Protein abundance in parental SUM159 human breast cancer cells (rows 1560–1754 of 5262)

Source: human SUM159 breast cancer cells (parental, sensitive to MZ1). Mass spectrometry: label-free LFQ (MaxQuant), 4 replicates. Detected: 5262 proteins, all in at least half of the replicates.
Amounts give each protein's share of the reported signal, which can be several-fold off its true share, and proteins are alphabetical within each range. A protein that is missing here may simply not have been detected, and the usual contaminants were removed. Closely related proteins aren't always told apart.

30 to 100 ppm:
symbol,protein id,name
ABRACL,Q9P1F3,Costars family protein ABRACL
ADGRE5,P48960,Adhesion G protein-coupled receptor E5
AKAP13,Q12802,A-kinase anchor protein 13
ANLN,Q9NQW6,Anillin
AP2S1,P53680,AP-2 complex subunit sigma
ARF6,P62330,ADP-ribosylation factor 6
ARHGEF1,Q92888,Rho guanine nucleotide exchange factor 1
ARL1,P40616,ADP-ribosylation factor-like protein 1
ARPC5L,Q9BPX5,Actin-related protein 2/3 complex subunit 5-like protein
ASMTL,O95671,Probable bifunctional dTTP/UTP pyrophosphatase/methyltransferase protein
ATAD3A,Q9NVI7,ATPase family AAA domain-containing protein 3A
ATG3,Q9NT62,Ubiquitin-like-conjugating enzyme ATG3
ATP1B1,P05026,Sodium/potassium-transporting ATPase subunit beta-1
ATP6V0D1,P61421,V-type proton ATPase subunit d 1
BCAT2,O15382,"Branched-chain-amino-acid aminotransferase, mitochondrial"
BOP1,Q14137,Ribosome biogenesis protein BOP1
BST2,Q10589,Bone marrow stromal antigen 2
CD276,Q5ZPR3,CD276 antigen
CDK5RAP3,Q96JB5,CDK5 regulatory subunit-associated protein 3
CHMP4B,Q9H444,Charged multivesicular body protein 4b
CLNS1A,P54105,Methylosome subunit pICln
CLPTM1,O96005,Putative lipid scramblase CLPTM1
CLPTM1L,Q96KA5,Lipid scramblase CLPTM1L
COL8A1,P27658,Collagen alpha-1(VIII) chain
COPG2,Q9UBF2,Coatomer subunit gamma-2
COPS8,Q99627,COP9 signalosome complex subunit 8
COX17,Q14061,Cytochrome c oxidase copper chaperone
CTSZ,Q9UBR2,Cathepsin Z
CUL5,Q93034,Cullin-5
CYB5B,O43169,Cytochrome b5 type B
DAB2,P98082,Disabled homolog 2
DCK,P27707,Deoxycytidine kinase
DDX54,Q8TDD1,ATP-dependent RNA helicase DDX54
DHX29,Q7Z478,ATP-dependent RNA helicase DHX29
DNAAF5,Q86Y56,Dynein axonemal assembly factor 5
DNAJC3,Q13217,DnaJ homolog subfamily C member 3
DNTTIP2,Q5QJE6,Deoxynucleotidyltransferase terminal-interacting protein 2
DPP9,Q86TI2,Dipeptidyl peptidase 9
DYNLRB1,Q9NP97,Dynein light chain roadblock-type 1
ECE1,P42892,Endothelin-converting enzyme 1
EIF2B2,P49770,Translation initiation factor eIF2B subunit beta
EIF2B5,Q13144,Translation initiation factor eIF2B subunit epsilon
EMG1,Q92979,Ribosomal RNA small subunit methyltransferase NEP1
ENOPH1,Q9UHY7,Enolase-phosphatase E1
ERGIC1,Q969X5,Endoplasmic reticulum-Golgi intermediate compartment protein 1
ERMP1,Q7Z2K6,Endoplasmic reticulum metallopeptidase 1
EXOC2,Q96KP1,Exocyst complex component 2
FAM50A,Q14320,Protein FAM50A
GAR1,Q9NY12,H/ACA ribonucleoprotein complex subunit 1
GFPT2,O94808,Glutamine--fructose-6-phosphate aminotransferase [isomerizing] 2
GLOD4,Q9HC38,Glyoxalase domain-containing protein 4
GNAI3,P08754,Guanine nucleotide-binding protein G(i) subunit alpha-3
GOLGA3,Q08378,Golgin subfamily A member 3
GYS1,P13807,"Glycogen [starch] synthase, muscle"
HEBP2,Q9Y5Z4,Heme-binding protein 2
HMBS,P08397,Porphobilinogen deaminase
HSPA14,Q0VDF9,Heat shock 70 kDa protein 14
HSPBP1,Q9NZL4,Hsp70-binding protein 1
IDH3B,O43837,"Isocitrate dehydrogenase [NAD] subunit beta, mitochondrial"
ILVBL,A1L0T0,2-hydroxyacyl-CoA lyase 2
IMPDH1,P20839,Inosine-5'-monophosphate dehydrogenase 1
IRGQ,Q8WZA9,Immunity-related GTPase family Q protein
IRX2,Q9BZI1,Iroquois-class homeodomain protein IRX-2
KDM1A,O60341,Lysine-specific histone demethylase 1A
KIF2A,O00139,Kinesin-like protein KIF2A
KIFBP,Q96EK5,KIF-binding protein
LAMTOR1,Q6IAA8,Ragulator complex protein LAMTOR1
LRBA,P50851,Lipopolysaccharide-responsive and beige-like anchor protein
MAK16,Q9BXY0,Protein MAK16 homolog
MAP2K2,P36507,Dual specificity mitogen-activated protein kinase kinase 2
MAPK14,Q16539,Mitogen-activated protein kinase 14
MBOAT7,Q96N66,Membrane-bound acylglycerophosphatidylinositol O-acyltransferase MBOAT7
MMS19,Q96T76,MMS19 nucleotide excision repair protein homolog
MPRIP,Q6WCQ1,Myosin phosphatase Rho-interacting protein
MRPL11,Q9Y3B7,Large ribosomal subunit protein uL11m
MRPL4,Q9BYD3,Large ribosomal subunit protein uL4m
MRPL45,Q9BRJ2,Large ribosomal subunit protein mL45
MSH6,P52701,DNA mismatch repair protein Msh6
MYCBP,Q99417,c-Myc-binding protein
NAPG,Q99747,Gamma-soluble NSF attachment protein
NCAPH,Q15003,Condensin complex subunit 2
NCSTN,Q92542,Nicastrin
NDUFA10,O95299,"NADH dehydrogenase [ubiquinone] 1 alpha subcomplex subunit 10, mitochondrial"
NDUFA8,P51970,NADH dehydrogenase [ubiquinone] 1 alpha subcomplex subunit 8
NDUFA9,Q16795,"NADH dehydrogenase [ubiquinone] 1 alpha subcomplex subunit 9, mitochondrial"
NDUFB10,O96000,NADH dehydrogenase [ubiquinone] 1 beta subcomplex subunit 10
NDUFS3,O75489,"NADH dehydrogenase [ubiquinone] iron-sulfur protein 3, mitochondrial"
NELFCD,Q8IXH7,Negative elongation factor C/D
NEMF,O60524,Ribosome quality control complex subunit NEMF
NOL6,Q9H6R4,Nucleolar protein 6
NRBP1,Q9UHY1,Nuclear receptor-binding protein
NUCB2,P80303,Nucleobindin-2
NUDCD1,Q96RS6,NudC domain-containing protein 1
NUP160,Q12769,Nuclear pore complex protein Nup160
NUP54,Q7Z3B4,Nucleoporin p54
OCIAD1,Q9NX40,OCIA domain-containing protein 1
OSBPL1A,Q9BXW6,Oxysterol-binding protein-related protein 1
PAIP1,Q9H074,Polyadenylate-binding protein-interacting protein 1
PBDC1,Q9BVG4,Protein PBDC1
PCK2,Q16822,"Phosphoenolpyruvate carboxykinase [GTP], mitochondrial"
PCNP,Q8WW12,PEST proteolytic signal-containing nuclear protein
PDS5A,Q29RF7,Sister chromatid cohesion protein PDS5 homolog A
PEA15,Q15121,Astrocytic phosphoprotein PEA-15
PEPD,P12955,Xaa-Pro dipeptidase
PGRMC2,O15173,Membrane-associated progesterone receptor component 2
PHLDB2,Q86SQ0,Pleckstrin homology-like domain family B member 2
PMM2,O15305,Phosphomannomutase 2
POFUT1,Q9H488,GDP-fucose protein O-fucosyltransferase 1
POLD1,P28340,DNA polymerase delta catalytic subunit
POLDIP2,Q9Y2S7,Polymerase delta-interacting protein 2
POLDIP3,Q9BY77,Polymerase delta-interacting protein 3
POLR1E,Q9GZS1,DNA-directed RNA polymerase I subunit RPA49
POMP,Q9Y244,Proteasome maturation protein
POP1,Q99575,Ribonucleases P/MRP protein subunit POP1
PPP1CC,P36873,Serine/threonine-protein phosphatase PP1-gamma catalytic subunit
PPP1R14B,Q96C90,Protein phosphatase 1 regulatory subunit 14B
PPP6R3,Q5H9R7,Serine/threonine-protein phosphatase 6 regulatory subunit 3
PRPF4,O43172,U4/U6 small nuclear ribonucleoprotein Prp4
PRPS2,P11908,Ribose-phosphate pyrophosphokinase 2
PRRC1,Q96M27,Protein PRRC1
PSMF1,Q92530,Proteasome inhibitor PI31 subunit
PWP2,Q15269,Periodic tryptophan protein 2 homolog
PYCR2,Q96C36,Pyrroline-5-carboxylate reductase 2
QDPR,P09417,Dihydropteridine reductase
RAB1B,Q9H0U4,Ras-related protein Rab-1B
RAB27A,P51159,Ras-related protein Rab-27A
RAB3GAP1,Q15042,Rab3 GTPase-activating protein catalytic subunit
RAC1/RAC3,P63000,Ras-related C3 botulinum toxin substrate 1
RAD21,O60216,Double-strand-break repair protein rad21 homolog
RBM12,Q9NTZ6,RNA-binding protein 12
RBM28,Q9NW13,RNA-binding protein 28
RBMX,P38159,"RNA-binding motif protein, X chromosome"
RDH11,Q8TC12,Retinol dehydrogenase 11
REEP5,Q00765,Receptor expression-enhancing protein 5
RFC4,P35249,Replication factor C subunit 4
RFTN1,Q14699,Raftlin
RHEB,Q15382,GTP-binding protein Rheb
RHOC,P08134,Rho-related GTP-binding protein RhoC
RNF213,Q63HN8,E3 ubiquitin-protein ligase RNF213
RPA3,P35244,Replication protein A 14 kDa subunit
RPAP3,Q9H6T3,RNA polymerase II-associated protein 3
RPL7L1,Q6DKI1,Ribosomal protein uL30-like
RPRD1B,Q9NQG5,Regulation of nuclear pre-mRNA domain-containing protein 1B
RPS6KA3,P51812,Ribosomal protein S6 kinase alpha-3
RTN3,O95197,Reticulon-3
SCARB1,Q8WTV0,Scavenger receptor class B member 1
SCRN1,Q12765,Secernin-1
SEC11A,P67812,Signal peptidase complex catalytic subunit SEC11A
SEC61B,P60468,Protein transport protein Sec61 subunit beta
SEPHS1,P49903,"Selenide, water dikinase 1"
SERPINE1,P05121,Plasminogen activator inhibitor 1
SF3B4,Q15427,Splicing factor 3B subunit 4
SH3GLB1,Q9Y371,Endophilin-B1
SH3GLB2,Q9NR46,Endophilin-B2
SLC30A1,Q9Y6M5,Proton-coupled zinc antiporter SLC30A1
SNRPB2,P08579,U2 small nuclear ribonucleoprotein B''
SNRPG/SNRPGP15,P62308,Small nuclear ribonucleoprotein G
SNX9,Q9Y5X1,Sorting nexin-9
SRI,P30626,Sorcin
STAM,Q92783,Signal transducing adapter molecule 1
STEAP3,Q658P3,Metalloreductase STEAP3
STUB1,Q9UNE7,E3 ubiquitin-protein ligase CHIP
SURF4,O15260,Surfeit locus protein 4
SWAP70,Q9UH65,Switch-associated protein 70
SYMPK,Q92797,Symplekin
TAMM41,Q96BW9,"Phosphatidate cytidylyltransferase, mitochondrial"
TBC1D15,Q8TC07,TBC1 domain family member 15
TBCD,Q9BTW9,Tubulin-specific chaperone D
TBCE,Q15813,Tubulin-specific chaperone E
TFAM,Q00059,"Transcription factor A, mitochondrial"
THOC2,Q8NI27,THO complex subunit 2
THUMPD1,Q9NXG2,THUMP domain-containing protein 1
TIAL1,Q01085,Nucleolysin TIAR
TJP2,Q9UDY2,Tight junction protein 2
TMEM205,Q6UW68,Transmembrane protein 205
TNPO3,Q9Y5L0,Transportin-3
TOMM22,Q9NS69,Mitochondrial import receptor subunit TOM22 homolog
TPX2,Q9ULW0,Targeting protein for Xklp2
TRIM33,Q9UPN9,E3 ubiquitin-protein ligase TRIM33
TRIO,O75962,Triple functional domain protein
TRMT112,Q9UI30,Multifunctional methyltransferase subunit TRM112-like protein
TUBB8/TUBB8B,Q3ZCM7,Tubulin beta-8 chain
UAP1,Q16222,UDP-N-acetylhexosamine pyrophosphorylase
UBE2O,Q9C0C9,(E3-independent) E2 ubiquitin-conjugating enzyme
UBQLN2,Q9UHD9,Ubiquilin-2
UTP14A,Q9BVJ6,U3 small nucleolar RNA-associated protein 14 homolog A
VTA1,Q9NP79,Vacuolar protein sorting-associated protein VTA1 homolog
WASHC5,Q12768,WASH complex subunit 5
WRNIP1,Q96S55,ATPase WRNIP1
XPNPEP1,Q9NQW7,Xaa-Pro aminopeptidase 1
XPO7,Q9UIA9,Exportin-7
YLPM1,P49750,YLP motif-containing protein 1
ZFR,Q96KR1,Zinc finger RNA-binding protein
ZNF207,O43670,BUB3-interacting and GLEBS motif-containing protein ZNF207
ZW10,O43264,Centromere/kinetochore protein zw10 homolog